Bos taurus Pescadillo homolog (PES1)

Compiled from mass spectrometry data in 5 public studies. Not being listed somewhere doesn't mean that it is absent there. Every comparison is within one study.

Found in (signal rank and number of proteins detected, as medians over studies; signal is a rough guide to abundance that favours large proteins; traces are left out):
* MDBK cells | #1100 of 3100 (1 study)
* MDBK cells (Bos taurus with Caprine alphaherpesvirus 1) | #1100 of 3100 (1 study)
* blastocyst | #1000 of 2300 (1 study)
* myoblasts | #1500 of 4800 (1 study)
* endometrial epithelial cells | #890 of 1700 (1 study)
* granulosa cells | #2600 of 4100 (1 study)

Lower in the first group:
* conventional differentiation medium vs undifferentiated myoblasts in myoblast medium, in primary bovine myoblast lines derived from skeletal muscle and expanded in culture: 2× (n=2)